# TG 18:1_16:1_12:0

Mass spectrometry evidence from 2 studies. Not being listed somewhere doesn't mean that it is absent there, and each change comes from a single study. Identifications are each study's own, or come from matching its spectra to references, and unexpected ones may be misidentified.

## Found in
blood plasma (Homo sapiens): 1 study
lung (Mus musculus): 1 study
lung (Mus musculus with Mycobacterium tuberculosis): 1 study